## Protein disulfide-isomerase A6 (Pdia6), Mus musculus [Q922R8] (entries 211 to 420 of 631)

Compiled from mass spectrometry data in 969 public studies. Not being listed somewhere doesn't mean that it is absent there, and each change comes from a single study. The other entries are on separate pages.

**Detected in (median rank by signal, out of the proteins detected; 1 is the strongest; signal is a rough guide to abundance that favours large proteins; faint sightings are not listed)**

  pre-B cells [no. 290 of 3000 (2 studies, 270 to 300)]
  cecum [no. 340 of 4200 (1 study)]
  preMegE bone marrow progenitors [no. 340 of 4200 (1 study)]
  RAW264.7 cells (Mus musculus with Streptococcus suis) [no. 280 of 2800 (1 study)]
  alveolar type 2 cells [no. 330 of 3700 (1 study)]
  AML12 cells [no. 340 of 4100 (3 studies, 320 to 550)]
  glomerular endothelial cells [no. 340 of 4000 (1 study)]
  activated splenocytes [no. 380 of 5000 (1 study)]
  hippocampal CA pyramidal cell layer [no. 340 of 3800 (1 study)]
  submandibular gland [no. 340 of 3900 (1 study)]
  PMJ2-R cells [no. 110 of 370 (1 study)]
  neural progenitor cells [no. 270 of 2400 (3 studies, 170 to 350)]
  trachea [no. 200 of 1300 (1 study)]
  reprogrammed hepatocytes [no. 350 of 3800 (1 study)]
  bone marrow neutrophils [no. 350 of 3700 (4 studies, 60 to 440)]
  B cells [no. 450 of 6000 (3 studies, 230 to 600)]
  Pfa1 embryonic fibroblasts [no. 250 of 1900 (1 study)]
  J774A.1 macrophages [no. 57 of 98 (1 study)]
  mesangial cells [no. 340 of 3500 (1 study)]
  induced regulatory T cells [no. 360 of 3800 (1 study)]
  calvaria [no. 390 of 4600 (1 study)]
  immortalized macrophages [no. 340 of 3400 (2 studies, 200 to 480)]
  spleen B cells [no. 450 of 5900 (2 studies, 370 to 540)]
  thymus [no. 520 of 7800 (3 studies, 260 to 690)]
  glomerulus [no. 380 of 4200 (5 studies, 250 to 470)]
  blastocyst [no. 380 of 4200 (5 studies, 290 to 510)]
  CD4+ T cells [no. 460 of 6100 (9 studies, middle half 360 to 800)]
  forebrain [no. 410 of 4700 (2 studies, 220 to 600)]
  primary neurons [no. 430 of 5000 (2 studies, 400 to 460)]
  natural killer cells [no. 410 of 4600 (1 study)]
  sciatic nerve [no. 480 of 6400 (5 studies, 180 to 630)]
  dorsal root ganglion macrophages [no. 260 of 1900 (1 study)]
  Pfa1 cells [no. 390 of 4100 (1 study)]
  dentate gyrus granule cell layer [no. 390 of 3700 (1 study)]
  lung endothelial cells [no. 190 of 900 (1 study)]
  thoracic aorta [no. 420 of 4400 (2 studies, 240 to 600)]
  T-cell blasts [no. 410 of 4100 (1 study)]
  Purkinje cells [no. 330 of 2600 (1 study)]
  MPC3 cells [no. 330 of 2500 (1 study)]
  aortic root [no. 320 of 2400 (1 study)]
  cortico-hippocampal neurons [no. 400 of 3800 (1 study)]
  aortic arch [no. 270 of 1700 (3 studies, 250 to 850)]
  inhibitory forebrain neurons [no. 410 of 3800 (1 study)]
  liver sinusoidal endothelial cells [no. 540 of 6500 (1 study)]
  iKras PDAC cells [no. 480 of 5100 (1 study)]
  kidney tubules [no. 520 of 6100 (2 studies, 480 to 570)]
  bone marrow pro/pre-B cells [no. 440 of 4200 (1 study)]
  intestinal villus [no. 220 of 1000 (1 study)]
  kidney glomerulus [no. 660 of 8800 (1 study)]
  marginal zone B cells [no. 490 of 4900 (1 study)]
  bone marrow-derived macrophages (Mus musculus with Mycobacterium avium) [no. 330 of 2100 (1 study)]
  aorta [no. 370 of 2800 (6 studies, 250 to 660)]
  splenic marginal zone B cells [no. 500 of 4900 (1 study)]
  gonadal adipose tissue [no. 570 of 6400 (1 study)]
  saliva [no. 370 of 2700 (1 study)]
  gonadal white adipose tissue [no. 240 of 1000 (1 study)]
  muscle satellite cells [no. 380 of 2700 (1 study)]
  morula [no. 370 of 2400 (4 studies, 250 to 410)]
  hippocampal slice culture [no. 320 of 1800 (1 study)]
  lens fiber cells [no. 380 of 2300 (1 study)]
  lung tumor-derived cells [no. 340 of 1800 (1 study)]
  brown adipose tissue [no. 490 of 3800 (12 studies, middle half 430 to 570)]
  skin [no. 410 of 2600 (4 studies, 140 to 520)]
  cultured hippocampal neurons [no. 530 of 4400 (1 study)]
  left atrium [no. 580 of 5300 (2 studies, 390 to 770)]
  intestinal crypts [no. 500 of 3800 (2 studies, 320 to 690)]
  small mesenteric artery [no. 270 of 1100 (1 study)]
  right atrium [no. 610 of 5500 (2 studies, 430 to 780)]
  kidney (Mus musculus with Mouse kidney parvovirus) [no. 380 of 2100 (1 study)]
  ML-1 cells [no. 710 of 7000 (1 study)]
  mammary tumor cells [no. 460 of 2800 (2 studies, 220 to 690)]
  colon tuft cells [no. 250 of 830 (1 study)]
  kidney [no. 620 of 4800 (28 studies, middle half 440 to 740)]
  diaphragm [no. 700 of 6100 (1 study)]
  rectus femoris muscle [no. 460 of 2700 (1 study)]
  embryonic heart ventricle [no. 200 of 500 (1 study)]
  cortical thymic epithelial cells [no. 490 of 2900 (1 study)]
  humerus [no. 140 of 240 (1 study)]
  suprachiasmatic nucleus [no. 350 of 1500 (1 study)]
  pancreatic cancer organoids [no. 660 of 5100 (1 study)]
  skeletal muscle endothelial cells [no. 260 of 810 (1 study)]
  synovial fluid [no. 410 of 2000 (1 study)]
  muscle [no. 550 of 3500 (3 studies, 530 to 640)]
  neural retina [no. 740 of 6200 (2 studies, 380 to 1100)]
  intestinal smooth muscle [no. 290 of 960 (1 study)]
  tendon [no. 530 of 3000 (2 studies, 460 to 590)]
  right ventricle [no. 670 of 4800 (4 studies, 580 to 910)]
  colon (Mus musculus with Citrobacter rodentium) [no. 680 of 4700 (1 study)]
  Th2 cells [no. 840 of 7200 (2 studies, 590 to 1100)]
  circle of Willis [no. 630 of 4000 (1 study)]
  blood plasma [no. 490 of 2400 (1 study)]
  brainstem [no. 720 of 5000 (2 studies, 400 to 1000)]
  skeletal muscle fibers [no. 420 of 1700 (2 studies, 320 to 510)]
  mammary xenograft tumor (Homo sapiens with Mus musculus) [no. 930 of 8100 (1 study)]
  T cells [no. 740 of 5100 (4 studies, 260 to 1200)]
  superior mesenteric artery [no. 520 of 2400 (1 study)]
  soleus muscle [no. 680 of 4200 (7 studies, 460 to 1000)]
  back skin dermis [no. 460 of 1900 (1 study)]
  heart endothelial cells [no. 300 of 820 (1 study)]
  left ventricle [no. 760 of 4700 (6 studies, 620 to 1100)]
  RIL-175 cells [no. 480 of 1900 (1 study)]
  plantaris muscle [no. 190 of 300 (1 study)]
  middle cerebral artery [no. 370 of 1100 (1 study)]
  hepatocellular carcinoma tumor [no. 370 of 1100 (1 study)]
  skeletal muscle [no. 650 of 3300 (15 studies, middle half 550 to 970)]
  cortical projection neurons [no. 450 of 1400 (1 study)]
  kidney cortex [no. 500 of 1700 (2 studies, 440 to 560)]
  extensor digitorum longus muscle [no. 700 of 3400 (2 studies, 560 to 840)]
  cerebral cortex [no. 820 of 4500 (15 studies, middle half 740 to 990)]
  heart [no. 720 of 3400 (38 studies, middle half 600 to 880)]
  cerebral microvessels [no. 590 of 2300 (1 study)]
  ear dermis [no. 560 of 2000 (1 study)]
  retina [no. 700 of 3000 (16 studies, middle half 630 to 850)]
  heart infarct border zone [no. 680 of 2900 (1 study)]
  myeloid-derived suppressor cells [no. 240 of 340 (1 study)]
  bone marrow stromal cells [no. 370 of 800 (1 study)]
  cardiomyocytes [no. 560 of 1800 (3 studies, 450 to 1200)]
  prefrontal cortex [no. 980 of 5600 (4 studies, 810 to 1200)]
  frontal cortex [no. 860 of 4200 (3 studies, 740 to 1400)]
  spleen T cells [no. 770 of 3300 (1 study)]
  splenic CD4+ T cells [no. 550 of 1700 (1 study)]
  dendritic cells [no. 320 of 560 (1 study)]
  tibialis anterior muscle [no. 610 of 2000 (3 studies, 500 to 1100)]
  hippocampus [no. 890 of 4200 (45 studies, middle half 710 to 1200)]
  thalamus [no. 1300 of 8800 (1 study)]
  flexor digitorum brevis muscle [no. 580 of 1700 (1 study)]
  nucleus accumbens [no. 640 of 1900 (3 studies, 540 to 670)]
  brain [no. 970 of 4300 (45 studies, middle half 760 to 1100)]
  spinal cord stem cell cultures [no. 1000 of 4900 (1 study)]
  bronchoalveolar lavage fluid [no. 650 of 1900 (2 studies, 620 to 680)]
  cornea (Mus musculus with Homo sapiens) [no. 430 of 830 (1 study)]
  pancreatic ductal adenocarcinoma xenograft (Homo sapiens with Mus musculus) [no. 800 of 2800 (1 study)]
  heart left ventricle [no. 760 of 2500 (6 studies, 310 to 1400)]
  striatum [no. 1100 of 5100 (9 studies, middle half 790 to 1500)]
  hypothalamus [no. 980 of 3900 (9 studies, middle half 780 to 1100)]
  cornea [no. 500 of 1000 (2 studies, 420 to 570)]
  cortex [no. 1000 of 4200 (3 studies, 750 to 2100)]
  dentate gyrus [no. 990 of 3800 (2 studies, 760 to 1200)]
  feces (microbial community with Mus musculus) [no. 440 of 750 (1 study)]
  activated CD4+ T cells [no. 1100 of 4600 (2 studies, 860 to 1300)]
  spinal cord [no. 970 of 3400 (4 studies, 440 to 1500)]
  gastrocnemius muscle [no. 1000 of 3400 (5 studies, 800 to 1700)]
  quadriceps muscle [no. 960 of 3100 (3 studies, 700 to 1700)]
  corpus callosum [no. 1200 of 5100 (2 studies)]
  midbrain [no. 1200 of 5100 (1 study)]
  naive CD8+ T cells [no. 1200 of 4700 (2 studies)]
  type II pneumocytes [no. 740 of 1600 (1 study)]
  cerebellum [no. 1100 of 3600 (11 studies, middle half 840 to 1200)]
  tear fluid [no. 680 of 1300 (2 studies, 620 to 740)]
  naive CD4+ T cells [no. 1200 of 3500 (4 studies, 460 to 1400)]
  motor cortex [no. 910 of 2100 (1 study)]
  triceps brachii muscle [no. 910 of 2000 (1 study)]
  medial prefrontal cortex [no. 1000 of 2400 (1 study)]
  ventral tegmental area [no. 1200 of 3200 (1 study)]
  urine [no. 970 of 2000 (1 study)]
  cone photoreceptors [no. 740 of 1100 (1 study)]
  muscle-tendon junction [no. 1400 of 3400 (1 study)]
  ventral mesencephalon [no. 960 of 1500 (1 study)]
  olfactory bulb [no. 1600 of 3600 (3 studies, 550 to 2200)]
  reticulocytes [no. 1200 of 2000 (1 study)]
  cerebrospinal fluid [no. 1200 of 2000 (2 studies)]
  nucleus pulposus [no. 1800 of 4300 (1 study)]
  hippocampal graft (Homo sapiens with Mus musculus) [no. 3200 of 7600 (1 study)]

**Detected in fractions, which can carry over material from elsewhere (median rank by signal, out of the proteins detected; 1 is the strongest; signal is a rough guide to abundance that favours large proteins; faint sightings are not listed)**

  bone marrow, membranes [no. 28 of 8500 (1 study)]
  bone marrow-derived dendritic cells, phagosomes [no. 21 of 2300 (1 study)]
  small intestinal epithelial cells, membranes [no. 38 of 6400 (1 study)]
  hepatic stellate cells, membranes [no. 32 of 3900 (1 study)]
  placenta, extracellular vesicles [no. 24 of 1200 (1 study)]
  embryonic fibroblasts, membranes [no. 44 of 3700 (1 study)]
  splenic dendritic cells, intracellular compartment [no. 36 of 1500 (1 study)]
  pancreas, soluble fraction [no. 79 of 4000 (1 study)]
  GT1-7 cells, light organelle pellet [no. 75 of 3500 (1 study)]
  mesothelial cells, membranes [no. 110 of 6000 (1 study)]
  Engelbreth-Holm-Swarm sarcoma, extracellular matrix [no. 62 of 1600 (1 study)]
  keratinocytes, culture medium [no. 33 of 330 (1 study)]
  C2C12 cells, cytoplasm [no. 150 of 6900 (1 study)]
  RAW264.7 cells, extracellular vesicles [no. 56 of 930 (1 study)]
  gonadal white adipocytes, culture medium [no. 150 of 6900 (1 study)]
  GT1-7 cells, mitochondria [no. 120 of 3400 (1 study)]
  E0771 LM2 cells, plasma membrane [no. 120 of 3300 (1 study)]
  J774 macrophages, light membranes [no. 120 of 3100 (1 study)]
  bone marrow-derived macrophages, phagosomes [no. 98 of 2100 (1 study)]
  Neuro-2a cells, soluble fraction [no. 76 of 1300 (1 study)]
  primary hepatocytes, culture medium [no. 120 of 2900 (1 study)]
  primary myoblasts, cytoplasm [no. 140 of 3800 (1 study)]
  frontal cortex, synaptosomes [no. 130 of 3000 (1 study)]
  fibroblasts, culture medium [no. 110 of 1900 (2 studies)]
  embryonic stem cells, cytosol [no. 150 of 3300 (1 study)]
  Matrigel, extracellular matrix [no. 60 of 460 (1 study)]
  cortical cultures, culture medium [no. 150 of 2500 (1 study)]
  iKras PDAC cells, RNA-bound proteins (OOPS interface) [no. 140 of 2200 (1 study)]
  liver, cytoplasm [no. 240 of 6600 (1 study)]
  hepatic stellate cells, cytosol [no. 170 of 3100 (1 study)]
  bone marrow neutrophils, neutrophil extracellular traps (Mus musculus with SFTS virus) [no. 200 of 4200 (1 study)]
  lung, nuclear extract [no. 270 of 7400 (1 study)]
  B16-F10 cells, protein aggregates [no. 120 of 1400 (1 study)]
  small intestinal epithelial cells, cytosol [no. 230 of 4900 (1 study)]
  pancreas, peptide fraction (molecular weight cut-off filtrate) [no. 75 of 510 (1 study)]
  cortical neuron soma, soma [no. 250 of 5800 (1 study)]
  dental epithelium, nucleus [no. 160 of 2000 (1 study)]
  intestinal organoids, mitochondria [no. 180 of 2700 (1 study)]
  cancer-associated fibroblasts, culture medium [no. 210 of 3400 (1 study)]
  brain microvessels, microvascular fragments [no. 350 of 9100 (1 study)]
  lung, extracellular vesicles [no. 200 of 2600 (1 study)]
  brain endothelial cells, culture medium [no. 170 of 2000 (1 study)]
  kidney, extracted fraction [no. 190 of 2300 (1 study)]
  cortical cultures, culture medium (Mus musculus with Human alphaherpesvirus 1) [no. 210 of 2600 (1 study)]
  Renca cells, extracellular vesicles [no. 130 of 840 (1 study)]
  dermal fibroblasts, culture medium [no. 150 of 1200 (2 studies, 140 to 160)]
  adipocytes, extracellular vesicles [no. 190 of 1800 (1 study)]